Homo sapiens NEDD1 – Protein NEDD1 (entries 1 to 208 of 416)

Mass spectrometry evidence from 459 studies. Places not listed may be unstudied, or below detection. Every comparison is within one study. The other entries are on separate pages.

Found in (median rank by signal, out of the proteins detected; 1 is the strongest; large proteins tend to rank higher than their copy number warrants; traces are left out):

  mesangial cells | rank 1400 of 6800 (1 study)
  cultured breast cell line | rank 1500 of 6900 (1 study)
  RC-K8 cells | rank 1600 of 7800 (1 study)
  hTERT RPE-1 cells | rank 1700 of 7800 (2 studies, 1200 to 2100)
  NALM-6 cells | rank 1800 of 8100 (1 study)
  giant cell tumor of bone cells | rank 1700 of 7000 (1 study)
  CHME3 cells | rank 1300 of 3800 (1 study)
  cardiac organoids | rank 1700 of 6600 (1 study)
  fibroblasts (Homo sapiens with Murine respirovirus) | rank 1800 of 7300 (1 study)
  D283 Med cells | rank 2100 of 9600 (1 study)
  thyroid | rank 1000 of 2200 (1 study)
  Panc 10.05 cells | rank 1700 of 5500 (1 study)
  HFFF-TERT fibroblasts (Homo sapiens with human cytomegalovirus) | rank 1900 of 7300 (1 study)
  foreskin fibroblasts | rank 2000 of 7200 (1 study)
  LM2 cells | rank 2000 of 7400 (1 study)
  BJ-5ta cells | rank 1900 of 6400 (1 study)
  T-ALL cells | rank 2100 of 7500 (1 study)
  EBC-1 cells | rank 2100 of 7100 (1 study)
  embryoid bodies | rank 2100 of 7200 (1 study)
  Patu-T cells | rank 1300 of 2800 (1 study)
  SK-MEL-28 cells | rank 2600 of 11000 (1 study)
  Burkitt lymphoma tumor | rank 1800 of 4900 (1 study)
  JJN-3 cells | rank 2400 of 8400 (1 study)
  GSC456 glioblastoma stem cells | rank 2200 of 7000 (1 study)
  A549-hACE2 cells (Homo sapiens with Severe acute respiratory syndrome coronavirus 2) | rank 2200 of 6700 (1 study)
  BJ fibroblasts | rank 1300 of 2500 (1 study)
  SNU-C5 cells (Homo sapiens with Escherichia coli) | rank 2600 of 9100 (1 study)
  fibroblasts (Homo sapiens with human cytomegalovirus) | rank 2200 of 6600 (1 study)
  iPSC-derived neuronal cells | rank 2400 of 7600 (1 study)
  luminal progenitor cells | rank 2100 of 5800 (1 study)
  A549-hACE2 cells | rank 2300 of 6700 (1 study)
  HLE-B3 cells | rank 1900 of 4600 (1 study)
  low-grade serous ovarian cancer cells | rank 1600 of 3400 (1 study)
  SNU-C5 cells | rank 2500 of 8000 (1 study)
  Merkel cell carcinoma xenograft tumor (Homo sapiens with Mus musculus) | rank 2900 of 11000 (1 study)
  mammary xenograft tumor (Homo sapiens with Mus musculus) | rank 2600 of 8100 (1 study)
  HFFF-TERT fibroblasts (Homo sapiens with Vaccinia virus) | rank 2400 of 6900 (2 studies, 2100 to 2600)
  osteosarcoma cells | rank 2400 of 7100 (1 study)
  DKFZ-BT66 cells | rank 2200 of 5700 (1 study)
  HFFF-TERT fibroblasts | rank 2400 of 6900 (2 studies, 2300 to 2500)
  U937 cells | rank 2400 of 6800 (2 studies, 2200 to 2600)
  KM12L4a cells | rank 2200 of 5600 (1 study)
  DAOY cells | rank 2500 of 7000 (1 study)
  OCI-Ly1 cells | rank 2700 of 7900 (1 study)
  1BR3-hTERT cells | rank 2600 of 7400 (1 study)
  ovarian clear cell carcinoma cells | rank 2300 of 6100 (1 study)
  A549-ACE2 cells (Homo sapiens with Severe acute respiratory syndrome coronavirus 2) | rank 2200 of 5500 (2 studies, 1800 to 2700)
  MOLT-4 cells | rank 2300 of 5600 (2 studies, 2100 to 2400)
  HFFF2 cells | rank 2500 of 6700 (1 study)
  bone marrow mesenchymal stem cells | rank 2600 of 7100 (1 study)
  HFFF2 cells (Homo sapiens with Human betaherpesvirus 5) | rank 2500 of 6800 (1 study)
  HEK293 Flp-In cells | rank 2800 of 8400 (1 study)
  SKOV3-IP1 cells | rank 2400 of 6300 (1 study)
  osteoblasts | rank 2600 of 7100 (1 study)
  DKFZ-BT40 cells | rank 2400 of 5600 (1 study)
  SK-N-BE(2) cells | rank 2700 of 7600 (1 study)
  HFFF-TERT fibroblasts (Homo sapiens with Human betaherpesvirus 5) | rank 2700 of 7000 (2 studies, 1600 to 3700)
  skin fibroblasts | rank 2000 of 4100 (3 studies, 1800 to 3300)
  HaCaT cells (Homo sapiens with Human alphaherpesvirus 1) | rank 2400 of 5800 (1 study)
  tumor | rank 2500 of 6200 (1 study)
  urothelial cells | rank 2800 of 7500 (1 study)
  SEM cells | rank 2900 of 8100 (1 study)
  HPB-ALL cells | rank 1800 of 3200 (1 study)
  urothelial cells (Homo sapiens with BK polyomavirus) | rank 2800 of 7500 (1 study)
  SW1463 cells | rank 3000 of 8600 (1 study)
  retinal pigment epithelium | rank 2800 of 7100 (1 study)
  A549 cells (Homo sapiens with Simian adenovirus Y25 with Severe acute respiratory syndrome coronavirus 2) | rank 2700 of 6400 (1 study)
  iPSC-derived neural cells | rank 3000 of 8300 (1 study)
  glioblastoma cells | rank 3100 of 8700 (2 studies, 2300 to 3900)
  lymphoma cell lines | rank 3200 of 9100 (1 study)
  A549-ACE2 cells | rank 2400 of 5300 (2 studies, 1900 to 3000)
  ARPE-19 cells | rank 3100 of 8300 (1 study)
  NCI-H929 cells | rank 3100 of 8500 (1 study)
  OKF6/TERT1 cells | rank 2200 of 4100 (1 study)
  HT-1080 cells | rank 3100 of 8200 (3 studies, 2300 to 3700)
  COR-L24 cells | rank 3100 of 8500 (1 study)
  MDA-MB-231 cells | rank 2700 of 6100 (14 studies, middle half 2300 to 3400)
  cancer-associated fibroblasts | rank 2700 of 6400 (1 study)
  CD34+ hematopoietic stem/progenitor cells | rank 2900 of 7000 (1 study)
  cortical organoids | rank 2400 of 4800 (1 study)
  LX-2 cells | rank 3000 of 7300 (2 studies, 2300 to 3700)
  MD55A3 cells | rank 3100 of 7700 (1 study)
  A673 cells | rank 2700 of 5900 (2 studies, 2200 to 3200)
  SH-SY5Y cells | rank 3100 of 7500 (11 studies, middle half 2400 to 4300)
  MRC-5 cells (Homo sapiens with Simian adenovirus Y25 with Severe acute respiratory syndrome coronavirus 2) | rank 2800 of 5900 (1 study)
  RPE1 cells | rank 2600 of 5100 (2 studies, 2200 to 3000)
  trophectoderm-like cells | rank 3300 of 8600 (1 study)
  TIG-3 cells | rank 2900 of 6700 (1 study)
  RCC4 cells | rank 2900 of 6300 (1 study)
  cervical squamous cell carcinoma cells | rank 2900 of 6300 (1 study)
  LS180 cells | rank 3800 of 11000 (1 study)
  fibroblasts | rank 3200 of 7500 (2 studies, 1800 to 4500)
  T-REx-293 cells | rank 3100 of 7100 (2 studies, 2700 to 3400)
  testis | rank 2800 of 5700 (1 study)
  A549 cells (Homo sapiens with Severe acute respiratory syndrome coronavirus 2) | rank 2900 of 6000 (2 studies, 2700 to 3100)
  mammary epithelial and breast cancer cell lines | rank 2400 of 4300 (1 study)
  NCI-H1650 cells | rank 2200 of 3300 (1 study)
  Kasumi-1 cells | rank 2400 of 4200 (1 study)
  prostate cancer cells | rank 2900 of 5800 (2 studies, 940 to 4800)
  MM.1S cells | rank 3100 of 6900 (4 studies, 1700 to 4600)
  germinal vesicle oocytes | rank 2900 of 6000 (1 study)
  embryonic stem cells | rank 3400 of 8100 (4 studies, 2400 to 4500)
  Flp-In 293 cells | rank 3300 of 7700 (1 study)
  esophagus | rank 2200 of 3400 (1 study)
  P12-ICHIKAWA cells | rank 2200 of 3300 (1 study)
  neural stem cells | rank 3500 of 8400 (2 studies, 2900 to 4200)
  K562 cells | rank 3200 of 7100 (7 studies, 2200 to 4700)
  K029A cells | rank 3100 of 6600 (1 study)
  GP2d cells | rank 3000 of 6200 (1 study)
  KARPAS-45 cells | rank 2200 of 3400 (1 study)
  MRC-5 cells | rank 2700 of 4700 (2 studies, 2400 to 2900)
  2-cell embryo | rank 3000 of 6100 (1 study)
  HPAC cells | rank 3000 of 6100 (1 study)
  PC-3 cells | rank 3200 of 6600 (8 studies, middle half 2600 to 3700)
  blastocyst | rank 3000 of 5800 (1 study)
  22Rv1 cells | rank 3100 of 6300 (4 studies, 2400 to 4000)
  SNU-387 cells | rank 3100 of 6300 (2 studies, 2700 to 3500)
  A431/CCKBR cells | rank 2300 of 3500 (1 study)
  LOUCY cells | rank 2400 of 3600 (1 study)
  Ewing sarcoma cells | rank 3400 of 7300 (1 study)
  BT-549 cells | rank 3400 of 7500 (1 study)
  HUVEC-CS cells | rank 3100 of 5900 (1 study)
  A-498 cells | rank 3400 of 7400 (1 study)
  N/TERT keratinocytes | rank 2700 of 4700 (1 study)
  Ishikawa cells | rank 3300 of 6800 (1 study)
  A431 cells | rank 3600 of 8000 (2 studies, 3300 to 3900)
  KBM-7 cells | rank 3500 of 7500 (1 study)
  placenta barrier model | rank 3400 of 7000 (1 study)
  induced pluripotent stem cells | rank 3600 of 7900 (8 studies, middle half 2900 to 5000)
  cancer cell lines | rank 3400 of 6900 (2 studies, 3100 to 3600)
  NCI-H1568 cells | rank 3400 of 7200 (1 study)
  MelJuSo cells | rank 3300 of 6700 (1 study)
  LNCaP AI cells | rank 3300 of 6700 (1 study)
  U1 cells (Homo sapiens with Human immunodeficiency virus 1) | rank 3300 of 6400 (1 study)
  A549-ACE2 cells (Homo sapiens with Severe acute respiratory syndrome-related coronavirus) | rank 2800 of 4800 (1 study)
  Jurkat cells | rank 3400 of 6800 (11 studies, middle half 2600 to 3800)
  SiHa cells (Homo sapiens with Human papillomavirus type 16) | rank 2600 of 3900 (1 study)
  iPSC-derived astrocytes (Homo sapiens with JC polyomavirus) | rank 3600 of 7600 (1 study)
  HCT116 cells | rank 3400 of 6700 (19 studies, middle half 2700 to 3900)
  HL-60 cells | rank 2800 of 4600 (2 studies, 2600 to 3000)
  MOLM-13 cells | rank 3400 of 6600 (2 studies, 2700 to 4100)
  HaCaT cells | rank 3800 of 8400 (3 studies, 2300 to 4600)
  RKO cells | rank 3500 of 7000 (5 studies, 2600 to 4700)
  mesenchymal stem cells | rank 3500 of 6900 (2 studies, 3300 to 3700)
  HFF-1 cells (Homo sapiens with Human betaherpesvirus 5) | rank 3000 of 5100 (1 study)
  BT40 cells | rank 2800 of 4600 (1 study)
  MCF10A cells | rank 3600 of 7300 (4 studies, 2000 to 4800)
  iPSC-derived cardiomyocytes | rank 3900 of 8600 (2 studies, 3500 to 4300)
  LS174T cells | rank 3300 of 6000 (1 study)
  keratinocytes | rank 2800 of 4200 (2 studies, 2600 to 2900)
  SCC13 cells | rank 2800 of 4400 (1 study)
  KM12 cells | rank 3100 of 5500 (2 studies, 2300 to 4000)
  MDA-MB-468 cells | rank 4400 of 11000 (1 study)
  Flp-In T-REx 293 cells | rank 3900 of 8300 (1 study)
  umbilical vein endothelial cells | rank 3400 of 6200 (2 studies)
  AsPC-1 cells | rank 3500 of 6700 (1 study)
  BeWo b30 cells | rank 2700 of 4000 (1 study)
  glioma stem cells | rank 4000 of 8500 (2 studies, 3500 to 4500)
  Ewing sarcoma xenograft tumors (Homo sapiens with Mus musculus) | rank 3200 of 5600 (1 study)
  renal proximal tubular epithelial cells | rank 3800 of 7500 (1 study)
  GAMG cells | rank 3600 of 7000 (2 studies, 3200 to 4000)
  KM12SM cells | rank 3600 of 6700 (1 study)
  SNU-423 cells | rank 3600 of 6600 (1 study)
  Hep3B2.1-7 cells | rank 3600 of 6600 (1 study)
  renal proximal tubular epithelial cells (Homo sapiens with BK polyomavirus) | rank 3800 of 7500 (1 study)
  iPSC-derived microglia | rank 3500 of 6500 (1 study)
  MIA PaCa-2 cells | rank 3600 of 6500 (4 studies, 2700 to 4800)
  HT-29 cells | rank 4000 of 8300 (4 studies, 2400 to 5800)
  T2 cells | rank 3000 of 4700 (1 study)
  DU145 cells | rank 3500 of 6200 (2 studies, 3200 to 3700)
  MCF-7 cells | rank 3900 of 7800 (11 studies, middle half 3000 to 4700)
  MCF7 and T47D cells | rank 3800 of 7400 (1 study)
  A375 cells | rank 3700 of 7100 (6 studies, 2400 to 5300)
  endothelial cells | rank 2900 of 4300 (1 study)
  HEK293 cells | rank 3800 of 7100 (29 studies, middle half 3200 to 3900)
  Ramos cells | rank 3300 of 5500 (2 studies, 3000 to 3700)
  WM239A cells | rank 3800 of 7200 (1 study)
  SCaBER cells | rank 3300 of 5400 (1 study)
  U2OS cells | rank 3800 of 7000 (10 studies, middle half 2900 to 4300)
  1321N1 cells | rank 4700 of 11000 (1 study)
  peripheral blood mononuclear cells | rank 3500 of 5900 (3 studies, 3100 to 3600)
  EA.hy926 cells | rank 4000 of 7900 (2 studies, 3600 to 4500)
  HEK293T cells | rank 3900 of 7200 (18 studies, middle half 3600 to 4800)
  MFM223 and MDA-MB-231 cells | rank 3800 of 6900 (1 study)
  iPSC-derived cardiac cells | rank 3800 of 6800 (1 study)
  induced neurons | rank 4100 of 8100 (2 studies, 2100 to 6100)
  bone marrow plasma cells | rank 3500 of 5900 (1 study)
  low-grade serous ovarian carcinoma cell lines | rank 3400 of 5500 (1 study)
  kidney tubular epithelial cells | rank 4400 of 9200 (1 study)
  BE(2)-C cells | rank 3400 of 5400 (2 studies, 2200 to 4600)
  stem cell-derived cerebral organoids | rank 3400 of 5600 (1 study)
  A549 cells | rank 4000 of 7400 (15 studies, middle half 2700 to 4500)
  SUM159PT cells | rank 3700 of 6400 (3 studies, 3000 to 3800)
  AC16 cells | rank 3700 of 6500 (2 studies, 3300 to 4100)
  TEX cells | rank 3800 of 6800 (1 study)
  UM-UC-3 cells | rank 3300 of 5200 (1 study)
  HMy2.C1R cells | rank 4100 of 7700 (1 study)
  iPSC-derived astrocytes | rank 3700 of 6100 (2 studies, 3200 to 4200)
  HFF-1 cells | rank 4000 of 7200 (2 studies, 2500 to 5500)
  LS1034 cells | rank 4200 of 7900 (1 study)
  PNT1A cells | rank 3400 of 5300 (1 study)
  HBEC3-KT cells | rank 3200 of 4600 (1 study)
  QBI-293 cells | rank 3900 of 7000 (1 study)
  SK-MEL-147 cells | rank 4200 of 8000 (1 study)
  OCI-AML2 cells | rank 3400 of 5200 (2 studies, 2800 to 4000)
  cerebral organoids | rank 4000 of 7200 (4 studies, 2400 to 5100)
  BLM cells | rank 4200 of 7700 (1 study)
  SW620 cells | rank 4100 of 7300 (2 studies, 3800 to 4400)